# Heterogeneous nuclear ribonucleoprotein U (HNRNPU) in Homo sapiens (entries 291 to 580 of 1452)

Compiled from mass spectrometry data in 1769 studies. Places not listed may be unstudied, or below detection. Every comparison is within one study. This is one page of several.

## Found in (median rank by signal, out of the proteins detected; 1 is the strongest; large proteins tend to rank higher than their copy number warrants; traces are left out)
  SNU-423 cells | no. 70 of 6600 (1 study)
  SK-MEL-239 cells | no. 59 of 4700 (1 study)
  iPSC-derived cardiomyocyte differentiation culture | no. 57 of 4400 (1 study)
  DKFZ-BT40 cells | no. 65 of 5600 (1 study)
  PNT1A cells | no. 63 of 5300 (1 study)
  air-liquid interface bronchial epithelial cultures (Homo sapiens with Rhinovirus C) | no. 38 of 1900 (1 study)
  CHP-212 cells | no. 38 of 1900 (1 study)
  LS174T cells | no. 60 of 4700 (2 studies, 58 to 62)
  HEK293A cells | no. 58 of 4400 (1 study)
  EGI-1 cells | no. 67 of 5800 (1 study)
  glioma stem cells | no. 74 of 7000 (3 studies, 16 to 570)
  MDA-MB-231-LM2 cells | no. 66 of 5600 (1 study)
  92-1 cells | no. 48 of 2900 (1 study)
  DLD-1 cells | no. 55 of 3800 (9 studies, middle half 47 to 68)
  HFFF-TERT fibroblasts (Homo sapiens with Vaccinia virus) | no. 76 of 6900 (2 studies, 61 to 90)
  NCI-H292 cells | no. 41 of 2000 (1 study)
  JSQ-3 cells | no. 52 of 3300 (1 study)
  choroid plexus organoids | no. 73 of 6300 (1 study)
  HEK293T cells (Homo sapiens with Human immunodeficiency virus 1) | no. 26 of 800 (1 study)
  fibroblasts (Homo sapiens with human cytomegalovirus) | no. 75 of 6600 (1 study)
  KM12SM cells | no. 76 of 6700 (1 study)
  pericytes (Homo sapiens with Human immunodeficiency virus 1 with Severe acute respiratory syndrome coronavirus 2) | no. 75 of 6500 (1 study)
  BPH1 cells | no. 37 of 1600 (1 study)
  U2OS cells | no. 65 of 4800 (20 studies, middle half 46 to 90)
  pericytes (Homo sapiens with Severe acute respiratory syndrome coronavirus 2) | no. 76 of 6500 (1 study)
  CHME3 cells | no. 58 of 3800 (1 study)
  MO3.13 cells | no. 40 of 1800 (4 studies, 19 to 120)
  ERα-CALUX cells | no. 65 of 4700 (1 study)
  A2780 cells | no. 74 of 6100 (4 studies, 28 to 140)
  HFFF-TERT fibroblasts | no. 80 of 6900 (2 studies, 58 to 100)
  HT-1080 cells | no. 68 of 5000 (5 studies, 33 to 170)
  K029A cells | no. 78 of 6600 (1 study)
  pancreatic cancer cells | no. 76 of 6300 (3 studies, 58 to 80)
  nasal epithelium ALI culture | no. 63 of 4300 (1 study)
  H226 cells | no. 54 of 3100 (1 study)
  H1688 cells | no. 45 of 2200 (1 study)
  brain organoids (Homo sapiens with Oropouche virus) | no. 70 of 5200 (1 study)
  breast cell lines | no. 47 of 2300 (1 study)
  Calu-3 cells (Homo sapiens with Severe acute respiratory syndrome coronavirus 2) | no. 84 of 7400 (4 studies, 31 to 97)
  Panc 10.05 cells | no. 72 of 5500 (1 study)
  frontal lobe | no. 53 of 3000 (1 study)
  nasal epithelium ALI culture (Homo sapiens with Severe acute respiratory syndrome coronavirus 2) | no. 64 of 4300 (1 study)
  SK-N-BE(2)-C cells | no. 67 of 4700 (1 study)
  A549-hACE2 cells (Homo sapiens with Severe acute respiratory syndrome coronavirus 2) | no. 80 of 6700 (1 study)
  A549-hACE2 cells | no. 80 of 6700 (1 study)
  CD8+ T cells | no. 48 of 2400 (4 studies, 39 to 70)
  NCI-H1975 cells | no. 72 of 5500 (2 studies, 69 to 76)
  skin tumor | no. 58 of 3500 (2 studies, 31 to 85)
  pleura | no. 73 of 5500 (1 study)
  SW48 cells | no. 57 of 3400 (1 study)
  SKOV3-IP1 cells | no. 78 of 6300 (1 study)
  BT40 cells | no. 67 of 4600 (1 study)
  22Rv1 cells | no. 70 of 5100 (9 studies, middle half 37 to 77)
  HepG2 cells | no. 75 of 5700 (22 studies, middle half 48 to 95)
  ChiPS4 cells | no. 62 of 3900 (1 study)
  DKFZ-BT66 cells | no. 76 of 5700 (1 study)
  AML blasts | no. 76 of 5800 (2 studies, 24 to 130)
  iPSC-derived neural stem cells | no. 39 of 1500 (1 study)
  iPSC-derived neurons | no. 83 of 6800 (6 studies, 5 to 170)
  SU.86.86 cells | no. 90 of 7900 (1 study)
  T cells | no. 62 of 3700 (7 studies, 40 to 170)
  SW1710 cells | no. 51 of 2500 (1 study)
  endothelial cells | no. 53 of 2700 (2 studies, 35 to 71)
  B-ALL cells | no. 44 of 1800 (1 study)
  stem cell-derived cardiomyocyte aggregates | no. 65 of 4000 (1 study)
  valve interstitial cells | no. 90 of 7600 (1 study)
  AMO-1 cells | no. 66 of 3900 (2 studies, 20 to 110)
  LGG275 astrocytoma cells | no. 76 of 5300 (1 study)
  A549 cells | no. 82 of 6200 (33 studies, middle half 58 to 110)
  WPMY-1 cells | no. 58 of 3100 (1 study)
  MCF7 cells | no. 68 of 4100 (38 studies, middle half 39 to 94)
  pancreatic neuroendocrine neoplasm | no. 88 of 7000 (1 study)
  SK-N-BE(2) cells | no. 86 of 6600 (2 studies, 22 to 150)
  T47D cells | no. 69 of 4300 (8 studies, middle half 60 to 82)
  HLE-B3 cells | no. 72 of 4600 (1 study)
  EA.hy926 cells | no. 94 of 7900 (2 studies, 68 to 120)
  THP-1 macrophages | no. 60 of 3200 (11 studies, middle half 39 to 130)
  MDA-MB-231 cells | no. 68 of 4100 (40 studies, middle half 56 to 90)
  hematopoietic stem cells | no. 63 of 3500 (1 study)
  iPS cells | no. 62 of 3400 (5 studies, 48 to 80)
  HFFF-TERT fibroblasts (Homo sapiens with Human betaherpesvirus 5) | no. 90 of 7000 (2 studies, 68 to 110)
  A549 cells (Homo sapiens with Influenza B virus) | no. 79 of 5300 (1 study)
  iPSC-derived myoblasts | no. 82 of 5700 (1 study)
  monocytes (Homo sapiens with Zika virus) | no. 58 of 2800 (1 study)
  iPSC-derived neural stem cells (Homo sapiens with Zika virus) | no. 42 of 1500 (1 study)
  HaCaT cells (Homo sapiens with Human alphaherpesvirus 1) | no. 83 of 5800 (1 study)
  pancreatic duct-like organoids | no. 78 of 5200 (2 studies, 62 to 95)
  osteoblasts | no. 92 of 7100 (1 study)
  ovarian carcinoma | no. 73 of 4400 (1 study)
  ovarian tumor | no. 95 of 7300 (3 studies, 82 to 150)
  ACHN cells | no. 65 of 3400 (1 study)
  GAMG cells | no. 93 of 7000 (2 studies, 73 to 110)
  dentate gyrus | no. 78 of 4900 (1 study)
  pelvis bone marrow | no. 83 of 5500 (1 study)
  NCI-H1650 cells | no. 65 of 3300 (1 study)
  BxPC-3 cells | no. 65 of 3300 (3 studies, 64 to 66)
  differentiated SH-SY5Y cells | no. 41 of 1300 (1 study)
  BLM cells | no. 99 of 7700 (1 study)
  MCF10A cells | no. 66 of 3400 (11 studies, middle half 44 to 78)
  Huh1 cells | no. 86 of 5900 (2 studies, 56 to 120)
  BT12 cells | no. 55 of 2400 (1 study)
  C1R cells | no. 54 of 2200 (1 study)
  JHOC-5 cells | no. 95 of 6900 (2 studies, 43 to 150)
  SiHa cells (Homo sapiens with Human papillomavirus type 16) | no. 72 of 3900 (1 study)
  AML cells | no. 88 of 5800 (4 studies, 24 to 160)
  fibroblasts | no. 88 of 5700 (6 studies, 39 to 230)
  UPMD2 cells | no. 65 of 3200 (1 study)
  AsPC-1 cells | no. 73 of 4000 (3 studies, 61 to 74)
  testis | no. 72 of 3900 (2 studies, 17 to 130)
  retinal pigment epithelium | no. 98 of 7100 (1 study)
  A549 cells (Homo sapiens with Severe acute respiratory syndrome coronavirus 2) | no. 74 of 4100 (4 studies, 36 to 100)
  BT-549 cells | no. 90 of 5900 (4 studies, 61 to 110)
  internal thoracic artery endothelial cells | no. 65 of 3000 (1 study)
  cartilage chondrocytes | no. 66 of 3100 (1 study)
  prostate tumor xenograft | no. 46 of 1500 (1 study)
  liver metastasis | no. 100 of 7000 (1 study)
  OVCAR-8 cells | no. 93 of 6000 (3 studies, 46 to 140)
  umbilical cord blood | no. 56 of 2200 (1 study)
  OVCAR-3 cells | no. 100 of 7300 (3 studies, 8 to 140)
  brain endothelial cells | no. 110 of 8500 (1 study)
  MIA PaCa-2 cells | no. 86 of 5100 (13 studies, middle half 64 to 110)
  iPSC-derived cortical neurons | no. 90 of 5500 (2 studies, 41 to 140)
  iPSC-derived neural stem cells (Homo sapiens with Dengue virus) | no. 47 of 1500 (1 study)
  triple-negative breast cancer cells | no. 58 of 2300 (1 study)
  H1944 cells | no. 63 of 2700 (1 study)
  lymph node | no. 55 of 2000 (1 study)
  mammary epithelial and breast cancer cell lines | no. 81 of 4300 (1 study)
  pancreatic islets | no. 80 of 4100 (4 studies, 31 to 200)
  iPSC-derived endothelial cells | no. 100 of 6700 (1 study)
  astrocytes | no. 79 of 4000 (3 studies, 37 to 180)
  HPDE cells | no. 63 of 2500 (1 study)
  MUTZ-3 cells | no. 81 of 4200 (1 study)
  ECRF24 cells | no. 73 of 3300 (1 study)
  H4 cells | no. 91 of 5100 (1 study)
  H1975 cells | no. 70 of 3000 (1 study)
  H1299 cells | no. 110 of 7300 (3 studies, 46 to 460)
  MOLM-13 cells | no. 89 of 4800 (4 studies, 33 to 180)
  monocytes | no. 69 of 2900 (4 studies, 61 to 95)
  SaOS-2 cells | no. 110 of 7000 (1 study)
  SQ20B cells | no. 73 of 3200 (1 study)
  SUP-T1 cells | no. 67 of 2700 (2 studies, 34 to 100)
  RD cells (Homo sapiens with Enterovirus A71) | no. 66 of 2600 (1 study)
  RPTEC/TERT1 cells | no. 75 of 3300 (2 studies, 68 to 82)
  N/TERT keratinocytes | no. 89 of 4700 (1 study)
  HCCLM3 cells | no. 100 of 5800 (1 study)
  colorectal adenoma | no. 94 of 5200 (2 studies, 77 to 110)
  KM12C cells | no. 110 of 6800 (1 study)
  A431 cells | no. 100 of 6200 (4 studies, 29 to 360)
  enteroids | no. 100 of 6300 (1 study)
  MRC-5 cells (Homo sapiens with Simian adenovirus Y25 with Severe acute respiratory syndrome coronavirus 2) | no. 100 of 5900 (1 study)
  epidermal keratinocytes | no. 72 of 2900 (3 studies, 71 to 110)
  A-498 cells | no. 97 of 5300 (2 studies, 82 to 110)
  ReN-derived astrocytes | no. 64 of 2300 (1 study)
  A431/CCKBR cells | no. 79 of 3500 (1 study)
  VCaP cells | no. 110 of 6300 (2 studies, 29 to 180)
  UPMM3 cells | no. 76 of 3200 (1 study)
  PC-3 cells | no. 100 of 5800 (10 studies, middle half 84 to 120)
  HMC3 cells | no. 120 of 8100 (2 studies, 76 to 170)
  retina | no. 86 of 4100 (2 studies, 39 to 130)
  cardiac microtissue | no. 78 of 3300 (1 study)
  HMy2.C1R cells | no. 120 of 7700 (1 study)
  HPAF-II cells | no. 71 of 2700 (3 studies, 67 to 73)
  Capan-2 cells | no. 68 of 2400 (3 studies, 64 to 82)
  transplanted colon organoids | no. 95 of 4700 (1 study)
  patient-derived tumoroids | no. 110 of 6600 (1 study)
  lung endothelial cells | no. 130 of 8500 (1 study)
  kidney endothelial cells | no. 130 of 8500 (1 study)
  dermal microvascular endothelial cells | no. 110 of 6700 (2 studies, 89 to 140)
  limbal epithelial stem cells | no. 90 of 4100 (1 study)
  RMG-1 cells | no. 71 of 2500 (1 study)
  DU145 cells | no. 110 of 6200 (2 studies, 40 to 180)
  endothelial colony forming cells | no. 130 of 8300 (1 study)
  H292 cells | no. 58 of 1700 (1 study)
  cortical neurons | no. 67 of 2200 (1 study)
  Caki-1 cells | no. 68 of 2200 (3 studies, 56 to 78)
  MNT-1 cells | no. 110 of 5800 (2 studies, 69 to 150)
  midbrain organoids | no. 97 of 4400 (2 studies, 79 to 120)
  T24 cells | no. 98 of 4400 (4 studies, 55 to 290)
  Kasumi-1 cells | no. 99 of 4500 (3 studies, 31 to 1500)
  organotypic epidermis | no. 120 of 6700 (1 study)
  oral squamous cell carcinoma | no. 100 of 4600 (1 study)
  HBEC3-KT cells | no. 100 of 4600 (1 study)
  differentiated neural progenitor cells | no. 120 of 5900 (1 study)
  NUGC cells | no. 71 of 2200 (1 study)
  mature monocyte-derived dendritic cells (Homo sapiens with human herpesvirus 1) | no. 92 of 3800 (1 study)
  mature monocyte-derived dendritic cells (Homo sapiens with human herpesvirus 2) | no. 93 of 3800 (1 study)
  PANC-1 cells | no. 92 of 3800 (10 studies, middle half 80 to 130)
  HFF-1 cells (Homo sapiens with Human betaherpesvirus 5) | no. 110 of 5100 (1 study)
  SU-DIPGXIII cells | no. 77 of 2600 (1 study)
  hTERT RPE-1 cells | no. 130 of 7100 (3 studies, 60 to 160)
  cervical squamous cell carcinoma cells | no. 120 of 6300 (1 study)
  PL45 cells | no. 76 of 2500 (1 study)
  iPSC-derived cardiomyocytes | no. 100 of 4600 (8 studies, middle half 42 to 200)
  neuroepithelial stem cells | no. 87 of 3200 (1 study)
  HPAC cells | no. 75 of 2400 (3 studies, 56 to 93)
  liver endothelial cells | no. 140 of 8400 (1 study)
  monocyte-derived mature dendritic cells (Homo sapiens with Human alphaherpesvirus 2) | no. 96 of 3900 (1 study)
  U251 cells | no. 110 of 5400 (3 studies, 60 to 160)
  IGROV1 cells | no. 110 of 5200 (1 study)
  gastric tumor tissue immune cells | no. 63 of 1600 (1 study)
  brain microvascular endothelial cells | no. 110 of 4900 (5 studies, 78 to 150)
  stem cell-derived islets | no. 110 of 4700 (1 study)
  HBLAK cells | no. 77 of 2400 (1 study)
  NCI-H838 cells | no. 88 of 3100 (1 study)
  HUVEC | no. 120 of 6000 (7 studies, 71 to 330)
  umbilical vein endothelial cells | no. 100 of 4100 (6 studies, 56 to 300)
  neuroblastoma cells | no. 63 of 1600 (3 studies, 45 to 95)
  Caco-2 cells | no. 110 of 4500 (7 studies, 16 to 180)
  KGN cells | no. 100 of 4100 (3 studies, 87 to 180)
  cardiac endothelial cells | no. 150 of 8400 (1 study)
  RERF-LC-KJ cells | no. 92 of 3300 (1 study)
  mobilized peripheral blood CD34+ cells | no. 150 of 8300 (1 study)
  breast tumor | no. 92 of 3200 (9 studies, middle half 77 to 100)
  SK-BR-3 cells | no. 120 of 5600 (3 studies, 77 to 140)
  lymphoma cell lines | no. 160 of 9100 (1 study)
  peripheral blood mononuclear cells | no. 130 of 5900 (5 studies, 48 to 380)
  lentoid bodies | no. 150 of 8700 (1 study)
  mature monocyte-derived dendritic cells | no. 100 of 3800 (1 study)
  dermal lymphatic endothelial cells | no. 110 of 4600 (1 study)
  hepatic stellate cells | no. 130 of 6400 (1 study)
  leukemic stem/progenitor cells | no. 150 of 7800 (1 study)
  skin-derived mast cells | no. 110 of 4100 (1 study)
  kidney tubular epithelial cells | no. 160 of 9200 (1 study)
  pelvis | no. 120 of 5400 (1 study)
  MKN cells | no. 80 of 2200 (1 study)
  iPSC-derived skeletal muscle cells | no. 58 of 1200 (1 study)
  synovial membrane | no. 140 of 7000 (1 study)
  induced hepatocytes | no. 130 of 5900 (1 study)
  skull bone marrow | no. 110 of 4300 (1 study)
  OE33 cells | no. 120 of 4600 (2 studies, 72 to 160)
  C-33 A cells | no. 64 of 1400 (1 study)
  SUIT-2 cells | no. 84 of 2300 (2 studies, 64 to 100)
  monocyte-derived mature dendritic cells (Homo sapiens with Human alphaherpesvirus 1) | no. 110 of 3900 (1 study)
  AC16 cells | no. 140 of 6500 (2 studies, 120 to 160)
  colorectal tumor | no. 110 of 4000 (5 studies, 100 to 190)
  AGS cells | no. 130 of 5300 (3 studies, 51 to 140)
  ARPE-19 cells | no. 140 of 6600 (2 studies, 130 to 150)
  aortic endothelial cells | no. 140 of 6100 (2 studies, 110 to 160)
  HFE cells | no. 72 of 1700 (1 study)
  renal proximal tubular epithelial cells | no. 150 of 7500 (1 study)
  HGEK-16 gingival keratinocytes | no. 98 of 3100 (1 study)
  renal proximal tubular epithelial cells (Homo sapiens with BK polyomavirus) | no. 150 of 7500 (1 study)
  ES-2 cells | no. 120 of 4800 (1 study)
  UMRC-2 cells | no. 87 of 2400 (1 study)
  RCC4 cells | no. 140 of 6300 (1 study)
  low-density neutrophils | no. 100 of 3200 (1 study)
  U-87 MG cells | no. 130 of 5200 (4 studies, 78 to 450)
  bone marrow stromal stem cells | no. 110 of 3700 (1 study)
  BeWo b30 cells | no. 120 of 4000 (1 study)
  urothelial cells (Homo sapiens with BK polyomavirus) | no. 160 of 7500 (1 study)
  urothelial cells | no. 160 of 7500 (1 study)
  cardiac organoids | no. 130 of 5200 (2 studies, 85 to 180)
  iPSC-derived dopaminergic neurons | no. 170 of 8800 (1 study)
  bladder cancer cell lines | no. 130 of 4900 (1 study)
  ascending colon | no. 89 of 2300 (1 study)
  Caki-2 cells | no. 86 of 2100 (2 studies, 78 to 94)
  HGEK-16 gingival keratinocytes (Homo sapiens with Aggregatibacter aphrophilus with Aggregatibacter actinomycetemcomitans) | no. 110 of 3300 (1 study)
  HaCaT cells | no. 88 of 2200 (10 studies, middle half 71 to 130)
  monocyte-derived mature dendritic cells | no. 120 of 3900 (1 study)
  RPE1 cells | no. 100 of 3000 (6 studies, 49 to 120)
  pancreatic ductal adenocarcinoma xenograft (Homo sapiens with Mus musculus) | no. 100 of 2800 (1 study)
  SW1463 cells | no. 180 of 8600 (1 study)
  pancreatic cancer cell lines | no. 120 of 3500 (1 study)
  vertebra | no. 150 of 5700 (1 study)
  placental villi (Homo sapiens with Zika virus) | no. 110 of 3200 (1 study)
  granulosa cells | no. 120 of 4000 (4 studies, 75 to 150)
  intracellular in epithelial cells (Pseudomonas aeruginosa with Homo sapiens) | no. 130 of 4200 (1 study)
  H4 neuroglioma cells | no. 120 of 3500 (1 study)
  CD4+ CAR-T cells | no. 140 of 5100 (1 study)
  NIH:OVCAR-3 cells | no. 140 of 4900 (1 study)
  MRC-5 cells | no. 120 of 3500 (3 studies, 120 to 260)
  iPSC-derived microglia | no. 140 of 4800 (4 studies, 89 to 390)
  tumor-associated macrophages | no. 140 of 4700 (2 studies, 100 to 170)
  placental villi | no. 110 of 3200 (1 study)
  gingival epithelial cells | no. 68 of 1100 (1 study)
  adipose-derived stem cells | no. 110 of 3100 (1 study)
  BT-20 cells | no. 160 of 6000 (2 studies, 42 to 280)
  kidney cortex | no. 120 of 3600 (2 studies, 120 to 130)
  glioblastoma tumor | no. 120 of 3100 (1 study)
  CFPAC-1 cells | no. 96 of 2200 (2 studies, 84 to 110)
  blood outgrowth endothelial cells | no. 190 of 8300 (1 study)
  oral squamous cell carcinoma tissue | no. 85 of 1700 (1 study)
  HFF-1 cells | no. 140 of 4700 (4 studies, 86 to 180)
  rectal cancer | no. 130 of 4000 (1 study)
  HCC827 cells | no. 140 of 4500 (2 studies, 120 to 160)
  A549-ACE2 cells (Homo sapiens with Severe acute respiratory syndrome-related coronavirus) | no. 160 of 5700 (1 study)
  differentiated neurons | no. 120 of 3200 (1 study)
  LN-18 cells | no. 100 of 2300 (1 study)
  HFF-1 cells (Homo sapiens with Monkeypox virus) | no. 120 of 3000 (1 study)
  urinary bladder | no. 120 of 3100 (2 studies, 61 to 170)